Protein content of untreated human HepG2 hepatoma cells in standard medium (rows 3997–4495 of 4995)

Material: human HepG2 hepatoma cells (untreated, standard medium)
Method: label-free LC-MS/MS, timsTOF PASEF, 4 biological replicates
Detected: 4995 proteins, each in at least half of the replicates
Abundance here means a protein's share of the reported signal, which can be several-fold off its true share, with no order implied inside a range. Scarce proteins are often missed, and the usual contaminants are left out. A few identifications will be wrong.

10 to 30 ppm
Symbol,Protein id,Description
ABCD1,P33897,ATP-binding cassette sub-family D member 1
ABR,Q12979,Active breakpoint cluster region-related protein
ACBD5,Q5T8D3,Acyl-CoA-binding domain-containing protein 5
ACOT8,O14734,Acyl-coenzyme A thioesterase 8
ACOX3,O15254,Peroxisomal acyl-coenzyme A oxidase 3
ACP6,Q9NPH0,Lysophosphatidic acid phosphatase type 6
ACTA2,P62736,"Actin, aortic smooth muscle"
ADA,P00813,Adenosine deaminase
ADAM17,P78536,Disintegrin and metalloproteinase domain-containing protein 17
AHCYL2,Q96HN2,Adenosylhomocysteinase 3
AKAP17A,Q02040,A-kinase anchor protein 17A
AKT1,P31749,RAC-alpha serine/threonine-protein kinase
AKTIP,Q9H8T0,AKT-interacting protein
ALDH1L2,Q3SY69,Mitochondrial 10-formyltetrahydrofolate dehydrogenase
ALG13,Q9NP73,UDP-N-acetylglucosamine transferase subunit ALG13
ALG9,Q9H6U8,"Alpha-1,2-mannosyltransferase ALG9"
ANKRD40,Q6AI12,Ankyrin repeat domain-containing protein 40
APOO,Q9BUR5,MICOS complex subunit MIC26
APOOL,Q6UXV4,MICOS complex subunit MIC27
ARHGEF12,Q9NZN5,Rho guanine nucleotide exchange factor 12
ARHGEF2,Q92974,Rho guanine nucleotide exchange factor 2
ARHGEF40,Q8TER5,Rho guanine nucleotide exchange factor 40
ARK2N,Q96B23,Protein ARK2N
ASAP3,Q8TDY4,"Arf-GAP with SH3 domain, ANK repeat and PH domain-containing protein 3"
ASB9,Q96DX5,Ankyrin repeat and SOCS box protein 9
ASCC2,Q9H1I8,Activating signal cointegrator 1 complex subunit 2
ATPAF2,Q8N5M1,ATP synthase mitochondrial F1 complex assembly factor 2
AURKB,Q96GD4,Aurora kinase B
BCL10,O95999,B-cell lymphoma/leukemia 10
BCL2L13,Q9BXK5,Bcl-2-like protein 13
BLTP3B,A0JNW5,Bridge-like lipid transfer protein family member 3B
BRCA2,P51587,Breast cancer type 2 susceptibility protein
BRD3,Q15059,Bromodomain-containing protein 3
BTAF1,O14981,TATA-binding protein-associated factor 172
C14orf119,Q9NWQ9,Uncharacterized protein C14orf119
C15orf39,Q6ZRI6,Uncharacterized protein C15orf39
C2,P06681,Complement C2
C4A,P0C0L4,Complement C4-A
CAAP1,Q9H8G2,Caspase activity and apoptosis inhibitor 1
CADPS2,Q86UW7,Calcium-dependent secretion activator 2
CARD9,Q9H257,Caspase recruitment domain-containing protein 9
CASC3,O15234,Protein CASC3
CAVIN1,Q6NZI2,Caveolae-associated protein 1
CBX4,O00257,E3 SUMO-protein ligase CBX4
CCND1,P24385,G1/S-specific cyclin-D1
CD74,P04233,HLA class II histocompatibility antigen gamma chain
CDC20,Q12834,Cell division cycle protein 20 homolog
CENPF,P49454,Centromere protein F
CEP250,Q9BV73,Centrosome-associated protein CEP250
CEP85,Q6P2H3,Centrosomal protein of 85 kDa
CHAMP1,Q96JM3,Chromosome alignment-maintaining phosphoprotein 1
CHEK2,O96017,Serine/threonine-protein kinase Chk2
CHID1,Q9BWS9,Chitinase domain-containing protein 1
CHKA,P35790,Choline kinase alpha
CHM,P24386,Rab proteins geranylgeranyltransferase component A 1
CHMP7,Q8WUX9,Charged multivesicular body protein 7
CIAO2A,Q9H5X1,Cytosolic iron-sulfur assembly component 2A
CIB1,Q99828,Calcium and integrin-binding protein 1
CLASRP,Q8N2M8,CLK4-associating serine/arginine rich protein
CLIP2,Q9UDT6,CAP-Gly domain-containing linker protein 2
CNOT11,Q9UKZ1,CCR4-NOT transcription complex subunit 11
CNOT7,Q9UIV1,CCR4-NOT transcription complex subunit 7
COLGALT2,Q8IYK4,Procollagen galactosyltransferase 2
COQ3,Q9NZJ6,"Ubiquinone biosynthesis O-methyltransferase, mitochondrial"
COQ5,Q5HYK3,"2-methoxy-6-polyprenyl-1,4-benzoquinol methylase, mitochondrial"
CRADD,P78560,Death domain-containing protein CRADD
CRCP,O75575,DNA-directed RNA polymerase III subunit RPC9
CRLF3,Q8IUI8,Cytokine receptor-like factor 3
CTDSP1,Q9GZU7,Carboxy-terminal domain RNA polymerase II polypeptide A small phosphatase 1
CTU2,Q2VPK5,Cytoplasmic tRNA 2-thiolation protein 2
CYB5R1,Q9UHQ9,NADH-cytochrome b5 reductase 1
CYTH1,Q15438,Cytohesin-1
DAB2IP,Q5VWQ8,Disabled homolog 2-interacting protein
DCAF11,Q8TEB1,DDB1- and CUL4-associated factor 11
DCAF16,Q9NXF7,DDB1- and CUL4-associated factor 16
DDB2,Q92466,DNA damage-binding protein 2
DDX31,Q9H8H2,ATP-dependent DNA helicase DDX31
DGKK,Q5KSL6,Diacylglycerol kinase kappa
DMAC2L,Q99766,"ATP synthase subunit s, mitochondrial"
DNAAF2,Q9NVR5,Protein kintoun
DPEP1,P16444,Dipeptidase 1
DPYSL4,O14531,Dihydropyrimidinase-related protein 4
DRAP1,Q14919,Dr1-associated corepressor
DSN1,Q9H410,Kinetochore-associated protein DSN1 homolog
DTNA,Q9Y4J8,Dystrobrevin alpha
DUSP11,O75319,RNA/RNP complex-1-interacting phosphatase
ECD,O95905,Protein ecdysoneless homolog
EEPD1,Q7L9B9,Endonuclease/exonuclease/phosphatase family domain-containing protein 1
EHBP1L1,Q8N3D4,EH domain-binding protein 1-like protein 1
ELMOD2,Q8IZ81,ELMO domain-containing protein 2
ELP4,Q96EB1,Elongator complex protein 4
ENDOD1,O94919,Endonuclease domain-containing 1 protein
ENDOG,Q14249,"Endonuclease G, mitochondrial"
ENO2,P09104,Gamma-enolase
ENSA,O43768,Alpha-endosulfine
ENTPD6,O75354,Ectonucleoside triphosphate diphosphohydrolase 6
ERBIN,Q96RT1,Erbin
ERCC2,P18074,General transcription and DNA repair factor IIH helicase subunit XPD
ERCC6L,Q2NKX8,DNA excision repair protein ERCC-6-like
ERI1,Q8IV48,3'-5' exoribonuclease 1
EXOC5,O00471,Exocyst complex component 5
EXOC6B,Q9Y2D4,Exocyst complex component 6B
EXOG,Q9Y2C4,"Nuclease EXOG, mitochondrial"
FAM118B,Q9BPY3,Protein FAM118B
FAM91A1,Q658Y4,Protein FAM91A1
FAM98C,Q17RN3,Protein FAM98C
FANCI,Q9NVI1,Fanconi anemia group I protein
FCHSD2,O94868,F-BAR and double SH3 domains protein 2
FEZ2,Q9UHY8,Fasciculation and elongation protein zeta-2
FHOD1,Q9Y613,FH1/FH2 domain-containing protein 1
FKBP11,Q9NYL4,Peptidyl-prolyl cis-trans isomerase FKBP11
FKBP7,Q9Y680,Peptidyl-prolyl cis-trans isomerase FKBP7
FPGS,Q05932,"Folylpolyglutamate synthase, mitochondrial"
GABARAPL2,P60520,Gamma-aminobutyric acid receptor-associated protein-like 2
GALNT4,Q8N4A0,Polypeptide N-acetylgalactosaminyltransferase 4
GAN,Q9H2C0,Gigaxonin
GDAP1,Q8TB36,Ganglioside-induced differentiation-associated protein 1
GFER,P55789,FAD-linked sulfhydryl oxidase ALR
GFM2,Q969S9,"Ribosome-releasing factor 2, mitochondrial"
GGA3,Q9NZ52,ADP-ribosylation factor-binding protein GGA3
GIT1,Q9Y2X7,ARF GTPase-activating protein GIT1
GIT2,Q14161,ARF GTPase-activating protein GIT2
GLT8D1,Q68CQ7,Glycosyltransferase 8 domain-containing protein 1
GMNN,O75496,Geminin
GNG10,P50151,Guanine nucleotide-binding protein G(I)/G(S)/G(O) subunit gamma-10
GNPAT,O15228,Dihydroxyacetone phosphate acyltransferase
GOLT1B,Q9Y3E0,Vesicle transport protein GOT1B
GPAA1,O43292,GPI-anchor transamidase component GPAA1
GRB7,Q14451,Growth factor receptor-bound protein 7
GSTCD,Q8NEC7,Glutathione S-transferase C-terminal domain-containing protein
GSTM4,Q03013,Glutathione S-transferase Mu 4
GTF2H2,Q13888,General transcription factor IIH subunit 2
H2AC6,Q93077,Histone H2A type 1-C
HABP4,Q5JVS0,Intracellular hyaluronan-binding protein 4
HARS2,P49590,"Histidine--tRNA ligase, mitochondrial"
HAUS3,Q68CZ6,HAUS augmin-like complex subunit 3
HDAC4,P56524,Histone deacetylase 4
HIKESHI,Q53FT3,Protein Hikeshi
HIP1,O00291,Huntingtin-interacting protein 1
HMCES,Q96FZ2,Abasic site processing protein HMCES
HPF1,Q9NWY4,Histone PARylation factor 1
HSD3B7,Q9H2F3,3 beta-hydroxysteroid dehydrogenase type 7
HSDL1,Q3SXM5,Inactive hydroxysteroid dehydrogenase-like protein 1
ID1,P41134,DNA-binding protein inhibitor ID-1
IDH3G,P51553,"Isocitrate dehydrogenase [NAD] subunit gamma, mitochondrial"
IER3IP1,Q9Y5U9,Immediate early response 3-interacting protein 1
IFI35,P80217,Interferon-induced 35 kDa protein
INPP5B,P32019,"Type II inositol 1,4,5-trisphosphate 5-phosphatase"
INTS11,Q5TA45,Integrator complex subunit 11
INTS13,Q9NVM9,Integrator complex subunit 13
IQSEC1,Q6DN90,IQ motif and SEC7 domain-containing protein 1
ISCA1,Q9BUE6,"Iron-sulfur cluster assembly 1 homolog, mitochondrial"
ITFG1,Q8TB96,T-cell immunomodulatory protein
ITM2B,Q9Y287,Integral membrane protein 2B
ITM2C,Q9NQX7,Integral membrane protein 2C
ITPRID2,P28290,Protein ITPRID2
JAK1,P23458,Tyrosine-protein kinase JAK1
KATNA1,O75449,Katanin p60 ATPase-containing subunit A1
KDM1B,Q8NB78,Lysine-specific histone demethylase 2
KDM2A,Q9Y2K7,Lysine-specific demethylase 2A
KIAA1217,Q5T5P2,Sickle tail protein homolog
KIAA1671,Q9BY89,Uncharacterized protein KIAA1671
KIF16B,Q96L93,Kinesin-like protein KIF16B
KIF1A,Q12756,Kinesin-like protein KIF1A
KIF1C,O43896,Kinesin-like protein KIF1C
KIF4A,O95239,Chromosome-associated kinesin KIF4A
KNSTRN,Q9Y448,Small kinetochore-associated protein
L3HYPDH,Q96EM0,Trans-3-hydroxy-L-proline dehydratase
LAMA3,Q16787,Laminin subunit alpha-3
LARP1B,Q659C4,La-related protein 1B
LDHAL6A,Q6ZMR3,L-lactate dehydrogenase A-like 6A
LDHC,P07864,L-lactate dehydrogenase C chain
LEMD3,Q9Y2U8,Inner nuclear membrane protein Man1
LIMD2,Q9BT23,LIM domain-containing protein 2
LIMS1,P48059,LIM and senescent cell antigen-like-containing domain protein 1
LRCH3,Q96II8,DISP complex protein LRCH3
LRRC57,Q8N9N7,Leucine-rich repeat-containing protein 57
LRSAM1,Q6UWE0,E3 ubiquitin-protein ligase LRSAM1
LSG1,Q9H089,Large subunit GTPase 1 homolog
LYPLAL1,Q5VWZ2,Lysophospholipase-like protein 1
MAD2L1BP,Q15013,MAD2L1-binding protein
MAN1B1,Q9UKM7,"Endoplasmic reticulum mannosyl-oligosaccharide 1,2-alpha-mannosidase"
MANBA,O00462,Beta-mannosidase
MAP2K2,P36507,Dual specificity mitogen-activated protein kinase kinase 2
MAP3K7,O43318,Mitogen-activated protein kinase kinase kinase 7
MAPK13,O15264,Mitogen-activated protein kinase 13
MARCHF5,Q9NX47,E3 ubiquitin-protein ligase MARCHF5
MBLAC2,Q68D91,Acyl-coenzyme A thioesterase MBLAC2
MED15,Q96RN5,Mediator of RNA polymerase II transcription subunit 15
MED22,Q15528,Mediator of RNA polymerase II transcription subunit 22
MED29,Q9NX70,Mediator of RNA polymerase II transcription subunit 29
MEPCE,Q7L2J0,7SK snRNA methylphosphate capping enzyme
MET,P08581,Hepatocyte growth factor receptor
METTL13,Q8N6R0,eEF1A lysine and N-terminal methyltransferase
METTL26,Q96S19,Methyltransferase-like 26
MIER1,Q8N108,Mesoderm induction early response protein 1
MISP,Q8IVT2,Mitotic interactor and substrate of PLK1
MLLT1,Q03111,Protein ENL
MLXIPL,Q9NP71,Carbohydrate-responsive element-binding protein
MMP15,P51511,Matrix metalloproteinase-15
MON2,Q7Z3U7,Protein MON2 homolog
MPP1,Q00013,55 kDa erythrocyte membrane protein
MRM1,Q6IN84,"rRNA methyltransferase 1, mitochondrial"
MRPL33,O75394,Large ribosomal subunit protein bL33m
MRPL52,Q86TS9,Large ribosomal subunit protein mL52
MTPAP,Q9NVV4,"Poly(A) RNA polymerase, mitochondrial"
MTR,Q99707,Methionine synthase
MTRR,Q9UBK8,Methionine synthase reductase
MTSS2,Q765P7,Protein MTSS 2
MYO18A,Q92614,Unconventional myosin-XVIIIa
MYORG,Q6NSJ0,Myogenesis-regulating glycosidase
NAA35,Q5VZE5,"N-alpha-acetyltransferase 35, NatC auxiliary subunit"
NADK,O95544,NAD kinase
NARF,Q9UHQ1,Nuclear prelamin A recognition factor
NAV2,Q8IVL1,Neuron navigator 2
NBN,O60934,Nibrin
NCOA4,Q13772,Nuclear receptor coactivator 4
NDOR1,Q9UHB4,NADPH-dependent diflavin oxidoreductase 1
NDUFA3,O95167,NADH dehydrogenase [ubiquinone] 1 alpha subcomplex subunit 3
NDUFAF1,Q9Y375,"Complex I intermediate-associated protein 30, mitochondrial"
NDUFB3,O43676,NADH dehydrogenase [ubiquinone] 1 beta subcomplex subunit 3
NFATC2,Q13469,"Nuclear factor of activated T-cells, cytoplasmic 2"
NFKB2,Q00653,Nuclear factor NF-kappa-B p100 subunit
NISCH,Q9Y2I1,Nischarin
NKAP,Q8N5F7,NF-kappa-B-activating protein
NME6,O75414,Nucleoside diphosphate kinase 6
NMNAT1,Q9HAN9,Nicotinamide/nicotinic acid mononucleotide adenylyltransferase 1
NOP53,Q9NZM5,Ribosome biogenesis protein NOP53
NSUN6,Q8TEA1,tRNA (cytosine(72)-C(5))-methyltransferase NSUN6
NT5C3B,Q969T7,7-methylguanosine phosphate-specific 5'-nucleotidase
NT5E,P21589,5'-nucleotidase
NTAN1,Q96AB6,Protein N-terminal asparagine amidohydrolase
NUF2,Q9BZD4,Kinetochore protein Nuf2
NUMB,P49757,Protein numb homolog
ORC6,Q9Y5N6,Origin recognition complex subunit 6
OTUD7B,Q6GQQ9,OTU domain-containing protein 7B
OTULIN,Q96BN8,Ubiquitin thioesterase otulin
PARP2,Q9UGN5,Poly [ADP-ribose] polymerase 2
PATL1,Q86TB9,Protein PAT1 homolog 1
PCIF1,Q9H4Z3,mRNA (2'-O-methyladenosine-N(6)-)-methyltransferase
PCLO,Q9Y6V0,Protein piccolo
PCNT,O95613,Pericentrin
PCSK9,Q8NBP7,Proprotein convertase subtilisin/kexin type 9
PDPK1,O15530,3-phosphoinositide-dependent protein kinase 1
PDRG1,Q9NUG6,p53 and DNA damage-regulated protein 1
PDZD8,Q8NEN9,PDZ domain-containing protein 8
PET117,Q6UWS5,"Protein PET117 homolog, mitochondrial"
PFKP,Q01813,"ATP-dependent 6-phosphofructokinase, platelet type"
PGPEP1,Q9NXJ5,Pyroglutamyl-peptidase 1
PHKB,Q93100,Phosphorylase b kinase regulatory subunit beta
PI4K2A,Q9BTU6,Phosphatidylinositol 4-kinase type 2-alpha
PIK3C3,Q8NEB9,Phosphatidylinositol 3-kinase catalytic subunit type 3
PINX1,Q96BK5,PIN2/TERF1-interacting telomerase inhibitor 1
PLCB1,Q9NQ66,"1-phosphatidylinositol 4,5-bisphosphate phosphodiesterase beta-1"
PLEKHA6,Q9Y2H5,Pleckstrin homology domain-containing family A member 6
PMF1,Q6P1K2,Polyamine-modulated factor 1
PNPLA6,Q8IY17,Patatin-like phospholipase domain-containing protein 6
POLG,P54098,DNA polymerase subunit gamma-1
POLR2L,P62875,"DNA-directed RNA polymerases I, II, and III subunit RPABC5"
POLR3K,Q9Y2Y1,DNA-directed RNA polymerase III subunit RPC10
POMK,Q9H5K3,Protein O-mannose kinase
POU2F1,P14859,"POU domain, class 2, transcription factor 1"
PPFIBP2,Q8ND30,Liprin-beta-2
PPIL2,Q13356,RING-type E3 ubiquitin-protein ligase PPIL2
PPM1H,Q9ULR3,Protein phosphatase 1H
PPOX,P50336,Protoporphyrinogen oxidase
PPP1R26,Q5T8A7,Protein phosphatase 1 regulatory subunit 26
PREPL,Q4J6C6,Prolyl endopeptidase-like
PRIM2,P49643,DNA primase large subunit
PRKAB1,Q9Y478,5'-AMP-activated protein kinase subunit beta-1
PRMT7,Q9NVM4,Protein arginine N-methyltransferase 7
PTDSS2,Q9BVG9,Phosphatidylserine synthase 2
PUS10,Q3MIT2,tRNA pseudouridine synthase Pus10
PUS7L,Q9H0K6,Pseudouridylate synthase PUS7L
PYCR3,Q53H96,Pyrroline-5-carboxylate reductase 3
RAB11FIP1,Q6WKZ4,Rab11 family-interacting protein 1
RAB11FIP5,Q9BXF6,Rab11 family-interacting protein 5
RAB22A,Q9UL26,Ras-related protein Rab-22A
RAB23,Q9ULC3,Ras-related protein Rab-23
RAB24,Q969Q5,Ras-related protein Rab-24
RACGAP1,Q9H0H5,Rac GTPase-activating protein 1
RANBP10,Q6VN20,Ran-binding protein 10
RANBP6,O60518,Ran-binding protein 6
RAP1B,P61224,Ras-related protein Rap-1b
RBBP5,Q15291,Retinoblastoma-binding protein 5
RBFOX2,O43251,RNA binding protein fox-1 homolog 2
RBM12B,Q8IXT5,RNA-binding protein 12B
RBM23,Q86U06,Probable RNA-binding protein 23
RBM38,Q9H0Z9,RNA-binding protein 38
RBM7,Q9Y580,RNA-binding protein 7
RBP1,P09455,Retinol-binding protein 1
RCCD1,A6NED2,RCC1 domain-containing protein 1
RDH10,Q8IZV5,Retinol dehydrogenase 10
REEP5,Q00765,Receptor expression-enhancing protein 5
REPS1,Q96D71,RalBP1-associated Eps domain-containing protein 1
RGN,Q15493,Regucalcin
RGS10,O43665,Regulator of G-protein signaling 10
RHOT1,Q8IXI2,Mitochondrial Rho GTPase 1
RIPK2,O43353,Receptor-interacting serine/threonine-protein kinase 2
RMI2,Q96E14,RecQ-mediated genome instability protein 2
RMND5A,Q9H871,E3 ubiquitin-protein transferase RMND5A
RNF34,Q969K3,E3 ubiquitin-protein ligase RNF34
RPF1,Q9H9Y2,Ribosome production factor 1
RPS6KB1,P23443,Ribosomal protein S6 kinase beta-1
RPUSD3,Q6P087,Mitochondrial mRNA pseudouridine synthase RPUSD3
RSRC1,Q96IZ7,Serine/Arginine-related protein 53
RWDD4,Q6NW29,RWD domain-containing protein 4
SAAL1,Q96ER3,Protein SAAL1
SBNO1,A3KN83,Protein strawberry notch homolog 1
SENP5,Q96HI0,Sentrin-specific protease 5
SEPTIN10,Q9P0V9,Septin-10
SERPINA3,P01011,Alpha-1-antichymotrypsin
SETD1A,O15047,Histone-lysine N-methyltransferase SETD1A
SEZ6L2,Q6UXD5,Seizure 6-like protein 2
SFXN4,Q6P4A7,Sideroflexin-4
SH3BP4,Q9P0V3,SH3 domain-binding protein 4
SH3GLB2,Q9NR46,Endophilin-B2
SH3PXD2B,A1X283,SH3 and PX domain-containing protein 2B
SHARPIN,Q9H0F6,Sharpin
SIL1,Q9H173,Nucleotide exchange factor SIL1
SIRT3,Q9NTG7,"NAD-dependent protein deacetylase sirtuin-3, mitochondrial"
SLC16A3,O15427,Monocarboxylate transporter 4
SLC26A6,Q9BXS9,Solute carrier family 26 member 6
SLC35B2,Q8TB61,Adenosine 3'-phospho 5'-phosphosulfate transporter 1
SLC4A7,Q9Y6M7,Sodium bicarbonate cotransporter 3
SLC7A6,Q92536,Y+L amino acid transporter 2
SMAD2,Q15796,Mothers against decapentaplegic homolog 2
SMARCC2,Q8TAQ2,SWI/SNF complex subunit SMARCC2
SMYD2,Q9NRG4,N-lysine methyltransferase SMYD2
SORBS2,O94875,Sorbin and SH3 domain-containing protein 2
SP100,P23497,Nuclear autoantigen Sp-100
SPART,Q8N0X7,Spartin
SPG21,Q9NZD8,Maspardin
SPIN1,Q9Y657,Spindlin-1
SPTA1,P02549,"Spectrin alpha chain, erythrocytic 1"
SPTLC3,Q9NUV7,Serine palmitoyltransferase 3
SRR,Q9GZT4,Serine racemase
STAT6,P42226,Signal transducer and activator of transcription 6
STK38,Q15208,Serine/threonine-protein kinase 38
STX10,O60499,Syntaxin-10
STX16,O14662,Syntaxin-16
STX17,P56962,Syntaxin-17
STX6,O43752,Syntaxin-6
SUGP2,Q8IX01,SURP and G-patch domain-containing protein 2
SUMF1,Q8NBK3,Formylglycine-generating enzyme
SURF1,Q15526,Surfeit locus protein 1
SUZ12,Q15022,Polycomb protein SUZ12
TAF4,O00268,Transcription initiation factor TFIID subunit 4
TAF9,Q16594,Transcription initiation factor TFIID subunit 9
TANGO6,Q9C0B7,Transport and Golgi organization protein 6 homolog
TATDN1,Q6P1N9,Deoxyribonuclease TATDN1
TBC1D23,Q9NUY8,TBC1 domain family member 23
TBC1D5,Q92609,TBC1 domain family member 5
TCF12,Q99081,Transcription factor 12
TDP1,Q9NUW8,Tyrosyl-DNA phosphodiesterase 1
TEX10,Q9NXF1,Testis-expressed protein 10
TFIP11,Q9UBB9,Tuftelin-interacting protein 11
TGFBI,Q15582,Transforming growth factor-beta-induced protein ig-h3
TJAP1,Q5JTD0,Tight junction-associated protein 1
TMED1,Q13445,Transmembrane emp24 domain-containing protein 1
TMEM33,P57088,Transmembrane protein 33
TNKS1BP1,Q9C0C2,182 kDa tankyrase-1-binding protein
TOR1AIP2,Q9H496,"Torsin-1A-interacting protein 2, isoform IFRG15"
TOR1B,O14657,Torsin-1B
TP53BP1,Q12888,TP53-binding protein 1
TRAPPC12,Q8WVT3,Trafficking protein particle complex subunit 12
TRAPPC2L,Q9UL33,Trafficking protein particle complex subunit 2-like protein
TRAPPC8,Q9Y2L5,Trafficking protein particle complex subunit 8
TRIM56,Q9BRZ2,E3 ubiquitin-protein ligase TRIM56
TRMT10A,Q8TBZ6,tRNA methyltransferase 10 homolog A
TRMT61B,Q9BVS5,"tRNA (adenine(58)-N(1))-methyltransferase, mitochondrial"
TSSC4,Q9Y5U2,U5 small nuclear ribonucleoprotein TSSC4
TTC19,Q6DKK2,"Tetratricopeptide repeat protein 19, mitochondrial"
TTL,Q8NG68,Tubulin--tyrosine ligase
TUBB1,Q9H4B7,Tubulin beta-1 chain
TUBGCP2,Q9BSJ2,Gamma-tubulin complex component 2
TUT1,Q9H6E5,Speckle targeted PIP5K1A-regulated poly(A) polymerase
TXNDC15,Q96J42,Thioredoxin domain-containing protein 15
TXNL4B,Q9NX01,Thioredoxin-like protein 4B
UBE2D1,P51668,Ubiquitin-conjugating enzyme E2 D1
UBXN6,Q9BZV1,UBX domain-containing protein 6
UNC13D,Q70J99,Protein unc-13 homolog D
UPF2,Q9HAU5,Regulator of nonsense transcripts 2
UPF3B,Q9BZI7,Regulator of nonsense transcripts 3B
UQCC4,Q4G0I0,Ubiquinol-cytochrome c reductase complex assembly factor 4
VAMP2,P63027,Vesicle-associated membrane protein 2
VMA22,Q96NT0,Vacuolar ATPase assembly protein VMA22
VPS16,Q9H269,Vacuolar protein sorting-associated protein 16 homolog
VPS18,Q9P253,Vacuolar protein sorting-associated protein 18 homolog
VPS33A,Q96AX1,Vacuolar protein sorting-associated protein 33A
VPS36,Q86VN1,Vacuolar protein-sorting-associated protein 36
VPS45,Q9NRW7,Vacuolar protein sorting-associated protein 45
VRK2,Q86Y07,Serine/threonine-protein kinase VRK2
VWA1,Q6PCB0,von Willebrand factor A domain-containing protein 1
WAPL,Q7Z5K2,Wings apart-like protein homolog
WASHC2C,Q9Y4E1,WASH complex subunit 2C
WASHC3,Q9Y3C0,WASH complex subunit 3
WASHC5,Q12768,WASH complex subunit 5
WBP4,O75554,WW domain-binding protein 4
WDCP,Q9H6R7,WD repeat and coiled-coil-containing protein
WDR11,Q9BZH6,WD repeat-containing protein 11
WDR44,Q5JSH3,WD repeat-containing protein 44
WDR48,Q8TAF3,WD repeat-containing protein 48
WDR90,Q96KV7,WD repeat-containing protein 90
WNK2,Q9Y3S1,Serine/threonine-protein kinase WNK2
XXYLT1,Q8NBI6,Xyloside xylosyltransferase 1
YIF1A,O95070,Protein YIF1A
ZDHHC20,Q5W0Z9,Palmitoyltransferase ZDHHC20
ZFAND1,Q8TCF1,AN1-type zinc finger protein 1
ZMYND8,Q9ULU4,MYND-type zinc finger-containing chromatin reader ZMYND8
ZNF330,Q9Y3S2,Zinc finger protein 330

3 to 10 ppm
Symbol,Protein id,Description
ACAP2,Q15057,"Arf-GAP with coiled-coil, ANK repeat and PH domain-containing protein 2"
ALKBH1,Q13686,Nucleic acid dioxygenase ALKBH1
ANAPC16,Q96DE5,Anaphase-promoting complex subunit 16
ANAPC5,Q9UJX4,Anaphase-promoting complex subunit 5
ARFGEF3,Q5TH69,Brefeldin A-inhibited guanine nucleotide-exchange protein 3
ATG101,Q9BSB4,Autophagy-related protein 101
ATM,Q13315,Serine-protein kinase ATM
ATP7B,P35670,Copper-transporting ATPase 2
CES3,Q6UWW8,Carboxylesterase 3
CFI,P05156,Complement factor I
CHAF1B,Q13112,Chromatin assembly factor 1 subunit B
CLTCL1,P53675,Clathrin heavy chain 2
CORO2A,Q92828,Coronin-2A
CTCF,P49711,Transcriptional repressor CTCF
CYP1A1,P04798,Cytochrome P450 1A1
DEF6,Q9H4E7,Differentially expressed in FDCP 6 homolog
DHRS4L2,Q6PKH6,Dehydrogenase/reductase SDR family member 4-like 2
DSC2,Q02487,Desmocollin-2
EPHB3,P54753,Ephrin type-B receptor 3
EPM2AIP1,Q7L775,EPM2A-interacting protein 1
ERRFI1,Q9UJM3,ERBB receptor feedback inhibitor 1
FBXO3,Q9UK99,F-box only protein 3
FLVCR1,Q9Y5Y0,Choline/ethanolamine transporter FLVCR1
FMC1,Q96HJ9,Protein FMC1 homolog
FOXK2,Q01167,Forkhead box protein K2
FXN,Q16595,"Frataxin, mitochondrial"
GALK2,Q01415,N-acetylgalactosamine kinase
GBP2,P32456,Guanylate-binding protein 2
GEMIN4,P57678,Gem-associated protein 4
GPATCH1,Q9BRR8,G patch domain-containing protein 1
GTF2H3,Q13889,General transcription factor IIH subunit 3
HEPACAM,Q14CZ8,Hepatic and glial cell adhesion molecule
HJURP,Q8NCD3,Holliday junction recognition protein
HMMR,O75330,Hyaluronan mediated motility receptor
LGALS8,O00214,Galectin-8
MCRIP2,Q9BUT9,MAPK regulated corepressor interacting protein 2
MED17,Q9NVC6,Mediator of RNA polymerase II transcription subunit 17
MGMT,P16455,Methylated-DNA--protein-cysteine methyltransferase
MID1IP1,Q9NPA3,Mid1-interacting protein 1
MINK1,Q8N4C8,Misshapen-like kinase 1
MORC2,Q9Y6X9,ATPase MORC2
MPC2,O95563,Mitochondrial pyruvate carrier 2
MTFP1,Q9UDX5,Mitochondrial fission process protein 1
MTFR1L,Q9H019,Mitochondrial fission regulator 1-like
MYO1D,O94832,Unconventional myosin-Id
MYO1E,Q12965,Unconventional myosin-Ie
NAB2,Q15742,NGFI-A-binding protein 2
NBAS,A2RRP1,NBAS subunit of NRZ tethering complex
NDUFV3,P56181,"NADH dehydrogenase [ubiquinone] flavoprotein 3, mitochondrial"
NECAP1,Q8NC96,Adaptin ear-binding coat-associated protein 1
NKTR,P30414,NK-tumor recognition protein
NUP42,O15504,Nucleoporin NUP42
NUSAP1,Q9BXS6,Nucleolar and spindle-associated protein 1
OAS3,Q9Y6K5,2'-5'-oligoadenylate synthase 3
PALM,O75781,Paralemmin-1
PEX11B,O96011,Peroxisomal membrane protein 11B
PGK2,P07205,Phosphoglycerate kinase 2
PHC2,Q8IXK0,Polyhomeotic-like protein 2
PHLDB1,Q86UU1,Pleckstrin homology-like domain family B member 1
PLXNB1,O43157,Plexin-B1
POGLUT1,Q8NBL1,Protein O-glucosyltransferase 1
PTPMT1,Q8WUK0,Phosphatidylglycerophosphatase and protein-tyrosine phosphatase 1
PTPN6,P29350,Tyrosine-protein phosphatase non-receptor type 6
RPS6KB2,Q9UBS0,Ribosomal protein S6 kinase beta-2
RRAGC,Q9HB90,Ras-related GTP-binding protein C
RRAS,P10301,Ras-related protein R-Ras
RRP36,Q96EU6,Ribosomal RNA processing protein 36 homolog
SEMA3B,Q13214,Semaphorin-3B
SETD6,Q8TBK2,N-lysine methyltransferase SETD6
SHFL,Q9NUL5,Shiftless antiviral inhibitor of ribosomal frameshifting protein
SIRT1,Q96EB6,NAD-dependent protein deacetylase sirtuin-1
SLC7A5,Q01650,Large neutral amino acids transporter small subunit 1
SMARCAL1,Q9NZC9,SWI/SNF-related matrix-associated actin-dependent regulator of chromatin subfamily A-like protein 1
SOS1,Q07889,Son of sevenless homolog 1
SRFBP1,Q8NEF9,Serum response factor-binding protein 1
STAT2,P52630,Signal transducer and activator of transcription 2
SUPT7L,O94864,STAGA complex 65 subunit gamma
TAF7,Q15545,Transcription initiation factor TFIID subunit 7
TAMM41,Q96BW9,"Phosphatidate cytidylyltransferase, mitochondrial"
TBCK,Q8TEA7,TBC domain-containing protein kinase-like protein
TBPL1,P62380,TATA box-binding protein-like 1
TSEN54,Q7Z6J9,tRNA-splicing endonuclease subunit Sen54
TXNDC11,Q6PKC3,Thioredoxin domain-containing protein 11
UTP25,Q68CQ4,U3 small nucleolar RNA-associated protein 25 homolog
VPS13C,Q709C8,Intermembrane lipid transfer protein VPS13C
VPS52,Q8N1B4,Vacuolar protein sorting-associated protein 52 homolog
WDR81,Q562E7,WD repeat-containing protein 81
WIPF2,Q8TF74,WAS/WASL-interacting protein family member 2